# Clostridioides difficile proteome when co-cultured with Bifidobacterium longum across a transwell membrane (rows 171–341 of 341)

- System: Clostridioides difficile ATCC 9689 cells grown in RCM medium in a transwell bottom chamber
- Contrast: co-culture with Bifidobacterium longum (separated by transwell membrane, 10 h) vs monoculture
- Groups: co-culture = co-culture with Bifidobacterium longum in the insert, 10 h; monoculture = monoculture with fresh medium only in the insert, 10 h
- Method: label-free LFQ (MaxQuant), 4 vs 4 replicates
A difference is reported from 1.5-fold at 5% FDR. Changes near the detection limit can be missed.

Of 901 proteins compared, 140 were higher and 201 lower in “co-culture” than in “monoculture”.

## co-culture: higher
symbol	description	factor	consistent_replicates	q
CDIF1296T_00835	GTP cyclohydrolase 1 type 2 homolog	1.8x	4/4	0.0003
CDIF1296T_02847	Cell surface protein	1.8x	4/4	0.0004
CDIF1296T_02929	S-layer protein	1.8x	4/4	0.009
CDIF1296T_00298	Oxidoreductase, NAD/FAD binding subunit	1.8x	4/4	0.03
hupA	DNA-binding protein HU	1.7x	4/4	0.0002
rpiB2	Ribose-5-phosphate isomerase 2	1.7x	4/4	0.0002
rsfS	Ribosomal silencing factor RsfS	1.7x	4/4	0.001
acoA	Acetoin:2,6-dichlorophenolindophenol oxidoreductase subunit alpha	1.7x	4/4	0.0002
cbiF	Precorrin-4 C(11)-methyltransferase	1.7x	4/4	0.003
rpsB	30S ribosomal protein S2	1.7x	4/4	0.0001
dnaK	Chaperone protein DnaK	1.7x	4/4	0.0002
gyrB	DNA gyrase subunit B	1.7x	4/4	0.0002
rpsS	30S ribosomal protein S19	1.7x	4/4	0.0002
dtd	D-aminoacyl-tRNA deacylase	1.7x	4/4	0.004
rpsF	30S ribosomal protein S6	1.7x	4/4	0.001
CDIF1296T_01778	Dinitrogenase iron-molybdenum cofactor	1.7x	4/4	0.004
CDIF1296T_00725	Putative tRNA (cytidine(34)-2-O)-methyltransferase	1.7x	4/4	0.02
rpsP	30S ribosomal protein S16	1.7x	4/4	0.004
mreB2	Cell shape-determining protein MreB	1.7x	4/4	8e-05
rpsM	30S ribosomal protein S13	1.7x	4/4	0.0004
coaD	Phosphopantetheine adenylyltransferase	1.7x	4/4	0.01
rplV	50S ribosomal protein L22	1.6x	4/4	0.01
sip2_1	Signal peptidase I	1.6x	4/4	0.007
CDIF1296T_03291	Peptidase	1.6x	4/4	0.03
lysA	Diaminopimelate decarboxylase	1.6x	4/4	0.008
CDIF1296T_00808	GntR family transcriptional regulator	1.6x	4/4	0.02
thyX	Flavin-dependent thymidylate synthase	1.6x	4/4	0.01
atpC	ATP synthase subunit epsilon	1.6x	4/4	0.002
rpsE	30S ribosomal protein S5	1.6x	4/4	0.0003
CDIF1296T_02483	DrsE domain-containing protein	1.6x	4/4	0.02
CDIF1296T_01197	Nitroreductase family protein	1.6x	4/4	0.0002
metE	S-adenosylmethionine synthase	1.6x	4/4	0.001
rplR	50S ribosomal protein L18	1.6x	4/4	0.004
rnfC	Ion-translocating oxidoreductase complex subunit C	1.6x	4/4	0.0002
CDIF1296T_02882	Hydrolase	1.6x	4/4	0.005
CDIF1296T_03427	D-isomer specific 2-hydroxyacid dehydrogenase	1.6x	4/4	0.002
rplD	50S ribosomal protein L4	1.6x	4/4	0.0006
acoL	Dihydrolipoyl dehydrogenase	1.6x	4/4	0.002
rplF	50S ribosomal protein L6	1.6x	4/4	0.0004
CDIF1296T_00232	Subunit of oxidoreductase	1.6x	4/4	0.001
rpsC	30S ribosomal protein S3	1.6x	4/4	0.0005
ackA	Acetate kinase	1.6x	4/4	0.004
CDIF1296T_01567	Putative secreted protein	1.6x	4/4	0.01
rpiB1	Ribose-5-phosphate isomerase 1	1.6x	4/4	0.0007
pheS	Phenylalanine--tRNA ligase alpha subunit	1.6x	4/4	0.0005
CDIF1296T_03197	PTS system transporter subunit IIA	1.6x	4/4	0.006
CDIF1296T_00925	Reductase	1.6x	4/4	0.003
yhbY	RNA-binding protein	1.6x	4/4	0.03
hisS	Histidine--tRNA ligase	1.5x	4/4	0.02
greA	Transcription elongation factor GreA	1.5x	4/4	0.004
CDIF1296T_03797	DUF3343 domain-containing protein	1.5x	4/4	0.006
prdC	Electron transfer protein	1.5x	4/4	0.0004
fabK	Trans-2-enoyl-ACP reductase	1.5x	4/4	0.003
aspC	Aminotransferase	1.5x	4/4	0.0009
pyrE	Orotate phosphoribosyltransferase	1.5x	4/4	0.008
CDIF1296T_03799	Transcriptional regulator	1.5x	4/4	0.004
pyrH	Uridylate kinase	1.5x	4/4	0.001
rimP	Ribosome maturation factor RimP	1.5x	4/4	0.01

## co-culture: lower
symbol	description	factor	consistent_replicates	q
ldhA	(R)-2-hydroxyisocaproate dehydrogenase	2.3x	4/4	0.0005
CDIF1296T_03315	Nitroreductase	2.3x	4/4	0.002
CDIF1296T_00736	Putative HD superfamily hydrolase	2.3x	4/4	0.01
prmA	Ribosomal protein L11 methyltransferase	2.3x	4/4	0.0003
CDIF1296T_01086	SpoOJ/ParA/ParB/repB family protein	2.3x	4/4	0.002
grdE	Glycine reductase complex component B subunits alpha and beta	2.3x	3/3	0.007
opuCC	Glycine betaine/carnitine/choline ABC transporter substrate-binding protein	2.3x	4/4	7e-05
CDIF1296T_01007	Hydrolase	2.3x	4/4	0.0008
CDIF1296T_02171	Chromosome segregation protein	2.3x	4/4	0.0002
crt2	3-hydroxybutyryl-CoA dehydratase	2.3x	4/4	5e-06
CDIF1296T_02700	Hydrolase	2.3x	4/4	0.004
appD	Oligopeptide transporter ATP-binding protein	2.2x	4/4	0.04
CDIF1296T_03022	Uncharacterized protein	2.2x	4/4	0.002
CDIF1296T_01376	YlxR domain-containing protein	2.2x	4/4	0.002
purD	Phosphoribosylamine--glycine ligase	2.2x	4/4	0.002
CDIF1296T_03124	ChW repeat-/cell adhesion domain-containing transglutaminase-like protease	2.2x	4/4	0.002
accD	Acetyl-coenzyme A carboxylase carboxyl transferase subunit beta	2.2x	4/4	0.006
CDIF1296T_03458	Nitroreductase	2.2x	4/4	0.008
CDIF1296T_02959	Amino acid racemase	2.2x	4/4	5e-06
CDIF1296T_02280	Amino-acid ABC transporter substrate-binding protein	2.1x	4/4	0.0001
CDIF1296T_02851	Uncharacterized protein	2.1x	4/4	0.0003
CDIF1296T_00666	Phosphoribosylaminoimidazolesuccinocarboxamide synthase	2.1x	4/4	0.0001
cmk	Cytidylate kinase	2.1x	4/4	0.006
trmU	tRNA-specific 2-thiouridylase MnmA	2.1x	4/4	0.005
CDIF1296T_00309	2-dehydropantoate 2-reductase	2.1x	4/4	0.001
CDIF1296T_02625	Histidinol-phosphate aminotransferase	2x	4/4	7e-06
etfA2	Electron transfer flavoprotein subunit alpha	2x	4/4	1e-05
CDIF1296T_01287	Acetyltransferase	2x	4/4	0.003
CDIF1296T_03804	Stage 0 sporulation protein	2x	4/4	0.004
thlA1	Acetyl-CoA acetyltransferase	2x	4/4	5e-06
CDIF1296T_02257	ATP/GTP-binding protein	2x	4/4	0.001
CDIF1296T_02284	Aromatic compounds hydrolase	2x	4/4	0.0006
lon	Lon protease	2x	4/4	0.002
CDIF1296T_01716	Tellurium resistance protein	2x	4/4	0.01
radA	DNA repair protein RadA	2x	3/3	0.02
fabF	3-oxoacyl-[acyl-carrier-protein] synthase 2	2x	4/4	0.0003
CDIF1296T_02824	Aminotransferase	2x	4/4	0.02
CDIF1296T_00625	Glyoxalase-like domain protein	2x	4/4	0.02
CDIF1296T_01266	Acetyltransferase	2x	4/4	0.001
mcsB	Protein-arginine kinase	2x	4/4	0.0002
def2	Peptide deformylase	2x	4/4	0.001
etfB2	Electron transfer flavoprotein subunit beta	2x	4/4	3e-05
bcd2	Butyryl-CoA dehydrogenase	2x	4/4	6e-06
CDIF1296T_01779	Uncharacterized protein	2x	4/4	0.005
CDIF1296T_02290	Phage-related cell wall hydrolase	1.9x	4/4	0.02
CDIF1296T_01399	DNA helicase	1.9x	4/4	0.007
thrS	Threonine--tRNA ligase	1.9x	4/4	5e-05
CDIF1296T_02203	Xanthine/uracil permease	1.9x	4/4	0.002
fabH	3-oxoacyl-[acyl-carrier-protein] synthase 3	1.9x	4/4	0.003
CDIF1296T_01251	Zn-finger-like nucleic acid binding protein	1.9x	4/4	0.007
CDIF1296T_01178	LysR family transcriptional regulator	1.9x	3/3	0.01
CDIF1296T_02120	N-carbamoyl-L-amino acid hydrolase	1.9x	4/4	0.002
CDIF1296T_00704	Lipoprotein	1.9x	4/4	0.002
veg		1.9x	4/4	0.03
CDIF1296T_02599	DUF2156 domain-containing protein	1.9x	4/4	0.001
glgA	Glycogen synthase	1.9x	4/4	0.03
ispG	4-hydroxy-3-methylbut-2-en-1-yl diphosphate synthase (flavodoxin)	1.9x	4/4	0.02
nusA	Transcription termination/antitermination protein NusA	1.8x	4/4	0.003
gcvPB	Probable glycine dehydrogenase (decarboxylating) subunit 2	1.8x	4/4	0.02
dapB2	4-hydroxy-tetrahydrodipicolinate reductase	1.8x	4/4	0.0007
CDIF1296T_01928	Nitrite and sulfite reductase subunit	1.8x	4/4	4e-05
fur	Ferric uptake regulation protein	1.8x	4/4	0.009
ychF	Ribosome-binding ATPase YchF	1.8x	4/4	0.01
spo0J	Stage 0 sporulation protein J	1.8x	4/4	0.02
CDIF1296T_01419	Pyridoxal kinase	1.8x	4/4	0.002
CDIF1296T_01422	Regulatory protein	1.8x	4/4	0.02
nrdD_1	Anaerobic ribonucleoside triphosphate reductase	1.8x	4/4	0.0009
pyrD_1	Dihydroorotate dehydrogenase	1.8x	4/4	0.002
murE	UDP-N-acetylmuramoyl-L-alanyl-D-glutamate--2,6-diaminopimelate ligase	1.8x	4/4	0.007
prsA	Peptidylprolyl isomerase	1.7x	4/4	0.007
CDIF1296T_00976	Uncharacterized protein	1.7x	4/4	0.0001
CDIF1296T_01568	HSDR_N_2 domain-containing protein	1.7x	4/4	0.03
ung	Uracil-DNA glycosylase	1.7x	4/4	0.002
infB	Translation initiation factor IF-2	1.7x	4/4	0.009
fliS1	Flagellar secretion chaperone FliS	1.7x	4/4	0.003
CDIF1296T_00954	ABC transporter ATP-binding protein	1.7x	4/4	0.02
cobB	NAD-dependent protein deacetylase	1.7x	4/4	0.005
CDIF1296T_01304	Protease	1.7x	4/4	0.002
CDIF1296T_01484	ATP-binding protein	1.7x	4/4	0.002
CDIF1296T_01143	Phosphoesterase	1.7x	4/4	0.01
pflE	Pyruvate formate-lyase 3 activating enzyme	1.7x	4/4	0.003
CDIF1296T_01008	5-aminoimidazole-4-carboxamide ribonucleotide transformylase	1.7x	4/4	0.0006
divIVB	Cell division inhibitor MinD	1.7x	4/4	0.006
CDIF1296T_03553	Aldose epimerase	1.6x	4/4	0.03
CDIF1296T_phi150	Uncharacterized protein	1.6x	4/4	0.03
pepF	Endopeptidase	1.6x	4/4	0.0009
CDIF1296T_01862	B3/4 domain-containing protein	1.6x	4/4	0.0005
CDIF1296T_02650	Metal dependent phosphohydrolase	1.6x	4/4	0.009
CDIF1296T_01796	RelA/SpoT domain-containing protein	1.6x	4/4	0.04
CDIF1296T_01769	Radical SAM superfamily protein	1.6x	4/4	0.04
cysM	O-acetylserine sulfhydrylase	1.6x	4/4	0.0004
recA	Protein RecA	1.6x	4/4	0.001
CDIF1296T_01822	Iron-sulfur cluster carrier protein	1.6x	4/4	0.002
gtaB_2	UTP--glucose-1-phosphate uridylyltransferase	1.6x	4/4	0.002
rnfG	Ion-translocating oxidoreductase complex subunit G	1.6x	4/4	0.05
clpX	ATP-dependent Clp protease ATP-binding subunit ClpX	1.6x	4/4	0.005
rnc	Ribonuclease 3	1.6x	4/4	0.04
CDIF1296T_01003	Acetyltransferase	1.6x	4/4	0.004
CDIF1296T_01403	Adenylosuccinate lyase	1.6x	4/4	0.008
plfB	Formate acetyltransferase	1.5x	4/4	0.001
folP	Dihydropteroate synthase	1.5x	4/4	0.004
ppaC	Pyrophosphate phospho-hydrolase	1.5x	4/4	0.0005
pepT	Peptidase T	1.5x	4/4	0.0002
abfD	Gamma-aminobutyrate metabolism dehydratase/isomerase	1.5x	4/4	0.03
CDIF1296T_01047	SPFH domain/Band 7 family protein	1.5x	4/4	0.0006
CDIF1296T_00570	Uncharacterized protein	1.5x	4/4	0.02
gtaB_1	UTP--glucose-1-phosphate uridylyltransferase	1.5x	4/4	0.01
CDIF1296T_01581	Lactate utilization protein B/C	1.5x	4/4	0.005
fumA	Fumarate hydratase	1.5x	4/4	0.003
cbiP	Cobyric acid synthase	1.5x	4/4	0.02
CDIF1296T_03274	Phosphatidylethanolamine-binding regulatory protein	1.5x	4/4	0.009
glyS	Glycine--tRNA ligase beta subunit	1.5x	4/4	0.003
fabD	Malonyl CoA-acyl carrier protein transacylase	1.5x	4/4	0.003